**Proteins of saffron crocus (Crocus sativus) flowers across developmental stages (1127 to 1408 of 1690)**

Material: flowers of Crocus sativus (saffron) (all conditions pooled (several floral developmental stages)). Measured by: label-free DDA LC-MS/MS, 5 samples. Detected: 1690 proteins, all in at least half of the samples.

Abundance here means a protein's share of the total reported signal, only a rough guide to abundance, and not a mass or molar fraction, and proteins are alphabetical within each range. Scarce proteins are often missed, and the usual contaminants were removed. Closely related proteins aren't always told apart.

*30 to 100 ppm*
symbol	accession	protein	organism
A0A4D6JEE6	A0A4D6JEE6	Glycosyltransferase	Crocus sativus
A0A5J6NPX3	A0A5J6NPX3	ATP-binding cassette sub-family C member 2	Crocus sativus
A4U43_C01F10290	A0A5P1FS42	Uncharacterized protein	Asparagus officinalis
A4U43_C01F15280	A0A5P1FR77	ER membrane protein complex subunit 2	Asparagus officinalis
A4U43_C01F17720	A0A5P1FQE6	Proteasome subunit beta	Asparagus officinalis
A4U43_C01F18040	A0A5P1FQH6	Mitogen-activated protein kinase	Asparagus officinalis
A4U43_C01F21700	A0A5P1FRY6	very-long-chain 3-oxoacyl-CoA synthase	Asparagus officinalis
A4U43_C01F27080	A0A5P1FV05	NmrA-like domain-containing protein	Asparagus officinalis
A4U43_C01F29050	A0A5P1FTW5	Protein DETOXIFICATION	Asparagus officinalis
A4U43_C01F30100	A0A5P1FTV7	Galactose mutarotase N-terminal barrel domain-containing protein	Asparagus officinalis
A4U43_C01F33250	A0A5P1FU12	Sm domain-containing protein	Asparagus officinalis
A4U43_C01F4370	A0A5P1FM89	14-3-3 domain-containing protein	Asparagus officinalis
A4U43_C01F4640	A0A5P1FPB0	S1 motif domain-containing protein	Asparagus officinalis
A4U43_C01F7790	A0A5P1FQ88	Uncharacterized protein	Asparagus officinalis
A4U43_C02F10210	A0A5P1FHG6	3-isopropylmalate dehydratase	Asparagus officinalis
A4U43_C02F15030	A0A5P1FID3	Pyruvate dehydrogenase E1 component subunit alpha	Asparagus officinalis
A4U43_C02F15460	A0A5P1FIN4	Ribonuclease	Asparagus officinalis
A4U43_C02F7420	A0A5P1FKP2	Plectin/S10 N-terminal domain-containing protein	Asparagus officinalis
A4U43_C03F10690	A0A5P1F9K1	Phosphoglycerate kinase	Asparagus officinalis
A4U43_C03F2450	A0A5P1F6T2	Eukaryotic translation initiation factor 3 subunit C	Asparagus officinalis
A4U43_C03F29520	A0A5P1FDW7	Transmembrane 9 superfamily member	Asparagus officinalis
A4U43_C03F30720	A0A5P1FG26	Phosphofructokinase domain-containing protein	Asparagus officinalis
A4U43_C03F4460	A0A5P1F942	Beta-glucosidase	Asparagus officinalis
A4U43_C03F5690	A0A5P1F7N7	Pyruvate kinase	Asparagus officinalis
A4U43_C03F8960	A0A5P1F920	NAD(P)H dehydrogenase (quinone)	Asparagus officinalis
A4U43_C04F6640	A0A5P1F0L1	Scaffold protein Nfu/NifU N-terminal domain-containing protein	Asparagus officinalis
A4U43_C04F7250	A0A5P1F4D2	thioredoxin-dependent peroxiredoxin	Asparagus officinalis
A4U43_C04F8850	A0A5P1EZC7	LIM zinc-binding domain-containing protein	Asparagus officinalis
A4U43_C05F14800	A0A5P1ESQ1	Uncharacterized protein	Asparagus officinalis
A4U43_C05F1540	A0A5P1EPK7	Lon protease homolog, mitochondrial	Asparagus officinalis
A4U43_C05F2680	A0A5P1EP31	Tubulin/FtsZ 2-layer sandwich domain-containing protein	Asparagus officinalis
A4U43_C05F32450	A0A5P1EWU0	Cyclase family protein	Asparagus officinalis
A4U43_C05F34660	A0A5P1F172	ACT domain-containing protein	Asparagus officinalis
A4U43_C05F5140	A0A5P1ES21	acetylornithine transaminase	Asparagus officinalis
A4U43_C06F1030	A0A5P1EJ73	hydroxymethylbilane synthase	Asparagus officinalis
A4U43_C06F11690	A0A5P1EM80	Beta-galactosidase	Asparagus officinalis
A4U43_C06F3530	A0A5P1EJ89	40S ribosomal protein SA	Asparagus officinalis
A4U43_C06F4560	A0A5P1ENK0	Tr-type G domain-containing protein	Asparagus officinalis
A4U43_C06F7140	A0A5P1EK58	Importin N-terminal domain-containing protein	Asparagus officinalis
A4U43_C07F1620	A0A5P1EBW5	TOG domain-containing protein	Asparagus officinalis
A4U43_C07F19970	A0A5P1EGD6	S-(hydroxymethyl)glutathione dehydrogenase	Asparagus officinalis
A4U43_C07F20920	A0A5P1EDT3	Proteasome subunit beta type-4	Asparagus officinalis
A4U43_C07F24100	A0A5P1EGF7	FAD-binding PCMH-type domain-containing protein	Asparagus officinalis
A4U43_C07F26040	A0A5P1EEW8	20 kDa chaperonin, chloroplastic	Asparagus officinalis
A4U43_C07F26320	A0A5P1EF47	acetyl-CoA carboxylase	Asparagus officinalis
A4U43_C07F38410	A0A5P1EI70	Methyltransferase	Asparagus officinalis
A4U43_C07F38660	A0A5P1EM25	RNA helicase	Asparagus officinalis
A4U43_C07F39700	A0A5P1EMB6	NADH:ubiquinone reductase (non-electrogenic)	Asparagus officinalis
A4U43_C07F490	A0A5P1E8Q4	Uncoupling protein	Asparagus officinalis
A4U43_C09F11610	A0A5P1EBT8	isopentenyl-diphosphate Delta-isomerase	Asparagus officinalis
A4U43_C09F12240	A0A5P1EA67	Hexosyltransferase	Asparagus officinalis
A4U43_C09F14410	A0A5P1E7L2	Dihydroorotate dehydrogenase domain-containing protein	Asparagus officinalis
A4U43_C09F16640	A0A5P1EBD6	DNA damage-binding protein 1	Asparagus officinalis
A4U43_C10F11310	A0A5P1E2C8	peptidylprolyl isomerase	Asparagus officinalis
A4U43_C10F16510	A0A5P1E3G0	Histidine kinase/HSP90-like ATPase domain-containing protein	Asparagus officinalis
A4U43_UnF8270	A0A1R3L609	Polyadenylate-binding protein	Asparagus officinalis
ACBP4	A0A2I0X0A2	Acyl-CoA-binding domain-containing protein 4	Dendrobium catenatum
ACLA-3	O80526	ATP-citrate synthase alpha chain protein 3	Arabidopsis thaliana
ADF1	A0A2I0X8C4	Actin-depolymerizing factor 1	Dendrobium catenatum
ADF7	Q0DLA3	Actin-depolymerizing factor 7	Oryza sativa
ADH2	A0A2I0W583	Alcohol dehydrogenase 2	Dendrobium catenatum
AHA3	P20431	ATPase 3, plasma membrane-type	Arabidopsis thaliana
ALDH3F1	A0A5J6AM91	Aldehyde dehydrogenase	Crocus sativus
APA1	O65390	Aspartic proteinase A1	Arabidopsis thaliana
At1g09640	O04487	Probable elongation factor 1-gamma 1	Arabidopsis thaliana
At1g31850	Q9C6S7	Probable methyltransferase PMT20	Arabidopsis thaliana
At1g73230	Q9CAT7	Nascent polypeptide-associated complex subunit beta	Arabidopsis thaliana
At4g10260	O82616	Probable fructokinase-5	Arabidopsis thaliana
At4g10440	Q9SZX8	Probable methyltransferase PMT17	Arabidopsis thaliana
At4g26870	Q8H104	Aspartate--tRNA ligase 1, cytoplasmic	Arabidopsis thaliana
At5g08680	Q9C5A9	ATP synthase subunit beta-3, mitochondrial	Arabidopsis thaliana
At5g13850	Q6ICZ8	Nascent polypeptide-associated complex subunit alpha-like protein 3	Arabidopsis thaliana
At5g27470	Q39230	Serine--tRNA ligase, cytoplasmic	Arabidopsis thaliana
ATG8C	Q6Z1D5	Autophagy-related protein 8C	Oryza sativa
BAS1	A0A2I0WUK3	thioredoxin-dependent peroxiredoxin	Dendrobium catenatum
BFJ63_vAg3034	A0A4Q2W451	T-complex protein 1 subunit eta	Fusarium oxysporum f. sp. narcissi
BIPE3	O24581	Luminal-binding protein 3	Zea mays
C6KI57	C6KI57	Vacuolar sorting receptor protein	Lilium longiflorum
CAD1	A0A2I0X1F8	cinnamyl-alcohol dehydrogenase	Dendrobium catenatum
CALS5	Q3B724	Callose synthase 5	Arabidopsis thaliana
CBR1	Q9ZNT1	NADH--cytochrome b5 reductase 1	Arabidopsis thaliana
CBR2	P83291	NADH-cytochrome b5 reductase-like protein	Arabidopsis thaliana
CBSX3	A0A2I0WX97	CBS domain-containing protein CBSX3, mitochondrial	Dendrobium catenatum
CCD2	A0A075W695	Carotenoid cleavage dioxygenase 2	Crocus sativus
CCT5	O04450	T-complex protein 1 subunit epsilon	Arabidopsis thaliana
CCT8	Q94K05	T-complex protein 1 subunit theta	Arabidopsis thaliana
CHI4-2	W8RHR5	Chalcone-flavonone isomerase family protein	Iris hollandica
CLA1	A0A2I0XD41	1-deoxy-D-xylulose-5-phosphate synthase	Dendrobium catenatum
CPR1	Q7X7K8	NADPH--cytochrome P450 reductase 1	Oryza sativa
CYP19-3	Q38867	Peptidyl-prolyl cis-trans isomerase CYP19-3	Arabidopsis thaliana
DEGP1	O22609	Protease Do-like 1, chloroplastic	Arabidopsis thaliana
DHAD	Q9LIR4	Dihydroxy-acid dehydratase, chloroplastic	Arabidopsis thaliana
DHAR2	Q9FRL8	Glutathione S-transferase DHAR2	Arabidopsis thaliana
DXS	Q38854	1-deoxy-D-xylulose-5-phosphate synthase, chloroplastic	Arabidopsis thaliana
ETFA	A0A2I0VVV5	Electron transfer flavoprotein subunit alpha, mitochondrial	Dendrobium catenatum
FYPP	A0A2I0VUX9	Serine/threonine-protein phosphatase	Dendrobium catenatum
G6PDH	A0A2I0XGL0	Glucose-6-phosphate 1-dehydrogenase	Dendrobium catenatum
GAD1	A0A2I0WVA7	glutamate decarboxylase	Dendrobium catenatum
GDCST	A0A2I0WE97	Aminomethyltransferase	Dendrobium catenatum
GDH2	A0A2I0WCD6	Glutamate dehydrogenase	Dendrobium catenatum
GLYRS-1	A0A2I0VRZ9	glycine--tRNA ligase	Dendrobium catenatum
GME-1	A3C4S4	GDP-mannose 3,5-epimerase 1	Oryza sativa
GRP10	A0A2I0XG39	Glycine-rich RNA-binding protein 10	Dendrobium catenatum
GSA	A0A2I0WNG0	glutamate-1-semialdehyde 2,1-aminomutase	Dendrobium catenatum
HSP70-10	Q9LDZ0	Heat shock 70 kDa protein 10, mitochondrial	Arabidopsis thaliana
HSP70-14	Q9S7C0	Heat shock 70 kDa protein 14	Arabidopsis thaliana
HXK1	A0A2I0WWJ6	Phosphotransferase	Dendrobium catenatum
LOC103695545	A0A8B7BEK5	Protein CASP	Phoenix dactylifera
LOC103695926	A0A8B7BFK3	Hypersensitive-induced response protein-like protein 1	Phoenix dactylifera
LOC103695977	A0A8B7BFL4	Lactoylglutathione lyase	Phoenix dactylifera
LOC103696104	A0A8B7BFX3	UDP-arabinopyranose mutase	Phoenix dactylifera
LOC103696155	A0A8B7BGG0	carbamoyl-phosphate synthase (glutamine-hydrolyzing)	Phoenix dactylifera
LOC103696380	A0A8B8ZPH4	protein-serine/threonine phosphatase	Phoenix dactylifera
LOC103696385	A0A8B8J0E2	Protein STRICTOSIDINE SYNTHASE-LIKE 3-like	Phoenix dactylifera
LOC103696994	A0A8B8ZK78	transaldolase	Phoenix dactylifera
LOC103698061	A0A8B7BJ70	Ubiquitin fusion degradation protein 1 homolog	Phoenix dactylifera
LOC103700827	A0A8B9ASE5	Mitogen-activated protein kinase	Phoenix dactylifera
LOC103700935	A0A8B7MSW9	Nitrogen regulatory protein P-II homolog	Phoenix dactylifera
LOC103700954	A0A8B7BLM8	4-coumarate--CoA ligase	Phoenix dactylifera
LOC103701100	A0A8B7BM06	Ubiquitin domain-containing protein DSK2a-like	Phoenix dactylifera
LOC103702308	A0A8B7BPS2	60S ribosomal protein L31	Phoenix dactylifera
LOC103702464	A0A8B7BQ71	Sucrose synthase	Phoenix dactylifera
LOC103703540	A0A8B7BSS5	Arginase 1, mitochondrial	Phoenix dactylifera
LOC103703565	A0A8B7BST4	Eukaryotic translation initiation factor 3 subunit B	Phoenix dactylifera
LOC103703738	A0A8B7BTE8	Isoflavone reductase-like protein	Phoenix dactylifera
LOC103703800	A0A8B7BTB5	NEDD8-conjugating enzyme Ubc12-like	Phoenix dactylifera
LOC103703981	A0A8B7BTZ9	phosphoenolpyruvate carboxykinase (ATP)	Phoenix dactylifera
LOC103704124	A0A8B7BU98	uracil phosphoribosyltransferase	Phoenix dactylifera
LOC103704903	A0A8B7BW71	Signal peptidase complex subunit 2	Phoenix dactylifera
LOC103705127	A0A8B7BWS2	ATP-dependent zinc metalloprotease FTSH 2, chloroplastic	Phoenix dactylifera
LOC103705181	A0A8B9AKP6	AT-hook motif nuclear-localized protein	Phoenix dactylifera
LOC103705273	A0A8B7BX45	Casein kinase II subunit alpha-2	Phoenix dactylifera
LOC103706259	A0A8B7BZC1	Tubulin beta chain	Phoenix dactylifera
LOC103706265	A0A8B7BZI7	Gamma carbonic anhydrase 1, mitochondrial	Phoenix dactylifera
LOC103706475	A0A8B7BZV5	H(+)-exporting diphosphatase	Phoenix dactylifera
LOC103706627	A0A8B8J4Z0	Acyl-coenzyme A oxidase 4, peroxisomal-like isoform X2	Phoenix dactylifera
LOC103706707	A0A8B7C0J3	ERBB-3 BINDING PROTEIN 1-like	Phoenix dactylifera
LOC103706915	A0A8B7C111	NADH dehydrogenase [ubiquinone] 1 alpha subcomplex subunit 13	Phoenix dactylifera
LOC103707070	A0A8B7C1C1	5-methyltetrahydropteroyltriglutamate--homocysteine S-methyltransferase	Phoenix dactylifera
LOC103707185	A0A8B7C1L0	ADP/ATP translocase	Phoenix dactylifera
LOC103708053	A0A8B7C3N1	Alpha-mannosidase	Phoenix dactylifera
LOC103708398	A0A8B7C4B4	Acetylglutamate kinase, chloroplastic-like	Phoenix dactylifera
LOC103708511	A0A8B7C4L7	Hsp70-Hsp90 organizing protein-like	Phoenix dactylifera
LOC103709251	A0A8B7C6D3	UDP-glucose 6-dehydrogenase	Phoenix dactylifera
LOC103709486	A0A8B7C6Z2	4-coumarate--CoA ligase	Phoenix dactylifera
LOC103710049	A0A8B9AL66	AP-1 complex subunit gamma	Phoenix dactylifera
LOC103710555	A0A8B7C9F7	Probable glutathione S-transferase DHAR1, cytosolic	Phoenix dactylifera
LOC103711253	A0A8B7CBD7	Ras-related protein RABH1e	Phoenix dactylifera
LOC103711257	A0A8B9ANC6	Annexin D2	Phoenix dactylifera
LOC103711471	A0A8B7CBQ0	Phosphotransferase	Phoenix dactylifera
LOC103711614	A0A8B7CC84	Glutathione reductase	Phoenix dactylifera
LOC103711666	A0A8B9A6Y1	2-haloacrylate reductase	Phoenix dactylifera
LOC103712001	A0A8B7CCZ5	Plant intracellular Ras-group-related LRR protein 3-like	Phoenix dactylifera
LOC103712534	A0A8B9AWX3	Presequence protease 1, chloroplastic/mitochondrial-like isoform X5	Phoenix dactylifera
LOC103712597	A0A8B7CE88	KH domain-containing protein At4g18375-like	Phoenix dactylifera
LOC103712935	A0A8B7CEX7	Ubiquitin carboxyl-terminal hydrolase	Phoenix dactylifera
LOC103713571	A0A8B7CGW7	Outer envelope protein 80, chloroplastic-like isoform X1	Phoenix dactylifera
LOC103713643	A0A8B8ZEW8	Ubiquitin-conjugating enzyme E2 variant 1C-like isoform X1	Phoenix dactylifera
LOC103714095	A0A8B7CHX5	Prefoldin subunit 1	Phoenix dactylifera
LOC103714336	A0A8B7CI46	Mitochondrial-processing peptidase subunit alpha-like	Phoenix dactylifera
LOC103714349	A0A8B7CI75	Profilin	Phoenix dactylifera
LOC103714894	A0A8B7CJH7	3-ketoacyl-CoA thiolase 2, peroxisomal-like	Phoenix dactylifera
LOC103714953	A0A8B7CJN2	60S ribosomal protein L6-like	Phoenix dactylifera
LOC103715800	A0A8B7CLQ7	Heat shock protein 83	Phoenix dactylifera
LOC103716185	A0A8B7CMG2	coproporphyrinogen oxidase	Phoenix dactylifera
LOC103716930	A0A8B7CP33	Protein transport protein SEC31 homolog B-like	Phoenix dactylifera
LOC103717501	A0A8B7CQF4	Macrophage migration inhibitory factor homolog isoform X2	Phoenix dactylifera
LOC103718107	A0A8B7CSF3	UDP-sulfoquinovose synthase, chloroplastic	Phoenix dactylifera
LOC103718112	A0A8B7CRP2	Clathrin heavy chain	Phoenix dactylifera
LOC103718183	A0A8B7CRZ6	Probable mitochondrial-processing peptidase subunit beta, mitochondrial	Phoenix dactylifera
LOC103719013	A0A8B9APX8	ATP synthase subunit beta	Phoenix dactylifera
LOC103719335	A0A8B7CUK8	ADP-ribosylation factor GTPase-activating protein AGD5	Phoenix dactylifera
LOC103720068	A0A8B7CW50	14-3-3-like protein GF14 iota isoform X2	Phoenix dactylifera
LOC103720532	A0A8B9AZY8	3'(2'),5'-bisphosphate nucleotidase	Phoenix dactylifera
LOC103722333	A0A8B8JDD2	Protein argonaute 1A-like isoform X2	Phoenix dactylifera
LOC103722951	A0A8B9A0V3	Alpha-mannosidase	Phoenix dactylifera
LOC103723003	A0A8B9A4I6	ABC transporter F family member 4-like	Phoenix dactylifera
LOC103723402	A0A8B9A100	Lon protease homolog, mitochondrial	Phoenix dactylifera
LOC103723855	A0A8B7D4Q3	TOM1-like protein 1	Phoenix dactylifera
LOC108511551	A0A8B9AJU8	60S ribosomal protein L32-1-like	Phoenix dactylifera
LOC120105707	A0A8B8ZJI5	Sulfite oxidase-like	Phoenix dactylifera
LOC120106326	A0A8B8ZV31	mitochondrial carnitine/acylcarnitine carrier-like protein	Phoenix dactylifera
LOC120107389	A0A8B8ZQR6	Fasciclin-like arabinogalactan protein 2	Phoenix dactylifera
LOC120108797	A0A8B9A3M6	ATP-dependent zinc metalloprotease FTSH 1, chloroplastic-like	Phoenix dactylifera
LOC120110601	A0A8B9AFH7	protein-serine/threonine phosphatase	Phoenix dactylifera
LOC120112852	A0A8B9APJ8	Bifunctional aspartate aminotransferase and glutamate/aspartate-prephenate aminotransferase-like	Phoenix dactylifera
MA16_Dca000208	A0A2I0WT77	Ribonucloprotein	Dendrobium catenatum
MA16_Dca000314	A0A2I0WTI1	Alpha-1,4 glucan phosphorylase	Dendrobium catenatum
MA16_Dca000372	A0A2I0WTP3	methenyltetrahydrofolate cyclohydrolase	Dendrobium catenatum
MA16_Dca002224	A0A2I0VZX1	Importin subunit alpha	Dendrobium catenatum
MA16_Dca002268	A0A2I0W019	Malic enzyme	Dendrobium catenatum
MA16_Dca002766	A0A2I0X8L3	Clathrin heavy chain	Dendrobium catenatum
MA16_Dca003447	A0A2I0XCS9	Heat shock 70 kDa protein, mitochondrial	Dendrobium catenatum
MA16_Dca003909	A0A2I0X1W0	Tubulin-specific chaperone A	Dendrobium catenatum
MA16_Dca004028	A0A2I0X279	Lysosomal alpha-mannosidase	Dendrobium catenatum
MA16_Dca005384	A0A2I0X382	Eukaryotic initiation factor 4A-15	Dendrobium catenatum
MA16_Dca005767	A0A2I0WX51	tripeptidyl-peptidase II	Dendrobium catenatum
MA16_Dca005859	A0A2I0WXE4	Acetolactate synthase small subunit 2, chloroplastic	Dendrobium catenatum
MA16_Dca008772	A0A2I0VY10	[acyl-carrier-protein] S-malonyltransferase	Dendrobium catenatum
MA16_Dca009536	A0A2I0VRX6	Putative gamma-aminobutyrate transaminase 3, mitochondrial	Dendrobium catenatum
MA16_Dca010549	A0A2I0XF36	Phosphoribosylaminoimidazolecarboxamide formyltransferase / IMP cyclohydrolase	Dendrobium catenatum
MA16_Dca014267	A0A2I0VJW5	PB1 domain-containing protein	Dendrobium catenatum
MA16_Dca014370	A0A2I0WWH3	Citrate synthase	Dendrobium catenatum
MA16_Dca014436	A0A2I0VTW8	GDSL esterase/lipase	Dendrobium catenatum
MA16_Dca017354	A0A2I0WC72	Putative aldo-keto reductase 2	Dendrobium catenatum
MA16_Dca018302	A0A2I0W1A5	Dynamin-related protein 5A	Dendrobium catenatum
MAP2A	A0A2I0WVF2	Methionine aminopeptidase 2A	Dendrobium catenatum
NAD-ME1	A0A2I0W3I9	Malic enzyme	Dendrobium catenatum
NOP5-2	A0A2I0X5P7	Putative nucleolar protein 5-2	Dendrobium catenatum
Os01g0681900	Q0JKD0	Glutamate synthase 1 [NADH], chloroplastic	Oryza sativa
Os02g0794700	Q6K669	Leucine aminopeptidase 2, chloroplastic	Oryza sativa
Os03g0700700	Q53RB0	Probable linoleate 9S-lipoxygenase 4	Oryza sativa
Os08g0327400	Q6Z0I4	Enoyl-[acyl-carrier-protein] reductase [NADH] 1, chloroplastic	Oryza sativa
OSC3	A0A885EM02	Terpene cyclase/mutase family member	Iris tectorum
OsI_029135	A2YXU2	Proteasome subunit alpha type-7-A	Oryza sativa
OsI_15387	A2XRZ0	Probable aldo-keto reductase 2	Oryza sativa
P49087	P49087	V-type proton ATPase catalytic subunit A	Zea mays
PAG1	A0A2I0VM72	Proteasome subunit alpha type	Dendrobium catenatum
PDIL2-1	Q75M08	Protein disulfide isomerase-like 2-1	Oryza sativa
PECT1	Q9ZVI9	Ethanolamine-phosphate cytidylyltransferase	Arabidopsis thaliana
PEP1	P04711	Phosphoenolpyruvate carboxylase 1	Zea mays
PFK	A0A5P1FTJ6	ATP-dependent 6-phosphofructokinase	Asparagus officinalis
PGI1	Q8H103	Glucose-6-phosphate isomerase 1, chloroplastic	Arabidopsis thaliana
PHS2	Q9SD76	Alpha-glucan phosphorylase 2, cytosolic	Arabidopsis thaliana
PKP2	A0A2I0XFE2	Pyruvate kinase	Dendrobium catenatum
PMA4	A0A2I0VMC1	P-type H(+)-exporting transporter	Dendrobium catenatum
PP2AA3	Q38951	Serine/threonine-protein phosphatase 2A 65 kDa regulatory subunit A gamma isoform	Arabidopsis thaliana
Q9M511	Q9M511	Pyruvate kinase	Lilium longiflorum
RAC3	Q6Z808	Rac-like GTP-binding protein 3	Oryza sativa
RBP31	A0A2I0VSU1	31 kDa ribonucleoprotein, chloroplastic	Dendrobium catenatum
RBP45	A0A2I0WE87	Polyadenylate-binding protein RBP45	Dendrobium catenatum
RCS1	A0A2I0WKN4	Cysteine synthase	Dendrobium catenatum
RH40	Q9SQV1	DEAD-box ATP-dependent RNA helicase 40	Arabidopsis thaliana
RHM3	Q9LH76	Trifunctional UDP-glucose 4,6-dehydratase/UDP-4-keto-6-deoxy-D-glucose 3,5-epimerase/UDP-4-keto-L-rhamnose-reductase RHM3	Arabidopsis thaliana
RPL10C	Q93W22	Large ribosomal subunit protein uL16x	Arabidopsis thaliana
RPL9	A0A2I0X1L5	60S ribosomal protein L9	Dendrobium catenatum
RPN1A	Q9SIV2	26S proteasome non-ATPase regulatory subunit 2 homolog A	Arabidopsis thaliana
RPN6A	A0A2I0VSI4	26S proteasome non-ATPase regulatory subunit 11	Dendrobium catenatum
RPN7	A0A2I0WCQ4	26S proteasome non-ATPase regulatory subunit 6	Dendrobium catenatum
RPS3A	P49397	Small ribosomal subunit protein eS1	Oryza sativa
SBE1	A0A0B5KU79	1,4-alpha-glucan branching enzyme	Lilium davidii
SBT1.4	Q9LVJ1	Subtilisin-like protease SBT1.4	Arabidopsis thaliana
SDD1	A0A2I0W7F6	Subtilisin-like protease SDD1	Dendrobium catenatum
STI	A0A2I0WTZ8	Heat shock protein STI	Dendrobium catenatum
SYNC3	A0A2I0VGH0	asparagine--tRNA ligase	Dendrobium catenatum
TCTP	Q8H6A5	Translationally-controlled tumor protein homolog	Zea mays
TFT6	A0A2I0W6U6	14-3-3 protein 6	Dendrobium catenatum
TIM	Q9SKP6	Triosephosphate isomerase, chloroplastic	Arabidopsis thaliana
TPL	A0A2I0VVY3	Protein TOPLESS	Dendrobium catenatum
TUBB4	P24636	Tubulin beta-4 chain	Arabidopsis thaliana
TUFA	Q9ZT91	Elongation factor Tu, mitochondrial	Arabidopsis thaliana
UBA2B	O80678	UBP1-associated protein 2B	Arabidopsis thaliana
UBP1C	Q9LJH8	Oligouridylate-binding protein 1C	Arabidopsis thaliana
URA6	Q7XI40	UMP-CMP kinase 3	Oryza sativa
VALRS	A0A2I0WNR8	valine--tRNA ligase	Dendrobium catenatum
VHA-E1	Q39258	V-type proton ATPase subunit E1	Arabidopsis thaliana
VLN2	A0A2I0WXM8	Villin-2	Dendrobium catenatum

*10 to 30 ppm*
symbol	protein_id	protein_name	matched_species
A4U43_C02F1670	A0A5P1FJ63	RRM domain-containing protein	Asparagus officinalis
A4U43_C02F5140	A0A5P1FGS0	6,7-dimethyl-8-ribityllumazine synthase	Asparagus officinalis
A4U43_C03F17960	A0A5P1FFA2	Uncharacterized protein	Asparagus officinalis
A4U43_C03F4670	A0A5P1F830	5-methyltetrahydropteroyltriglutamate--homocysteine S-methyltransferase	Asparagus officinalis
A4U43_C04F20620	A0A5P1F498	peptidylprolyl isomerase	Asparagus officinalis
A4U43_C05F34090	A0A5P1EX88	MIF4G domain-containing protein	Asparagus officinalis
A4U43_C06F1300	A0A5P1ELZ4	Cytochrome P450	Asparagus officinalis
A4U43_C06F3180	A0A5P1EJT0	Uncharacterized protein	Asparagus officinalis
A4U43_C06F4860	A0A5P1ENN4	formate--tetrahydrofolate ligase	Asparagus officinalis
CCD4a	A0A5J6RBC7	Carotenoid cleavage dioxygenase 4a	Crocus sativus
GAUT1	A0A2I0W945	Hexosyltransferase	Dendrobium catenatum
H8ZKQ6	H8ZKQ6	Chalcone synthase	Narcissus tazetta
LOC103695605	A0A8B8ZH11	Acyl-coenzyme A oxidase	Phoenix dactylifera
LOC103698772	A0A8B9ARV2	Mitochondrial import receptor subunit TOM40-1-like	Phoenix dactylifera
LOC103701678	A0A8B7BNC7	phosphopyruvate hydratase	Phoenix dactylifera
LOC103703626	A0A8B7BT48	Glyoxysomal fatty acid beta-oxidation multifunctional protein MFP-a-like isoform X1	Phoenix dactylifera
LOC103705804	A0A8B9AU14	Transmembrane 9 superfamily member	Phoenix dactylifera
LOC103711868	A0A8B7CCX0	Protein ILITYHIA	Phoenix dactylifera
LOC103723574	A0A8B8ZZM9	Phosphoinositide phosphatase SAC6 isoform X2	Phoenix dactylifera
LOC120105057	A0A8B8ZNA6	40S ribosomal protein S3a	Phoenix dactylifera
MA16_Dca017531	A0A2I0W1V4	Small nuclear ribonucleoprotein-associated protein	Dendrobium catenatum
PDIL2-3	O48773	Protein disulfide-isomerase 2-3	Arabidopsis thaliana
PDS-III	A0A0S3B0I9	Phytoene dehydrogenase	Crocus sativus
RABD1	Q9ZRE2	Ras-related protein RABD1	Arabidopsis thaliana
SPS	P31927	Sucrose-phosphate synthase	Zea mays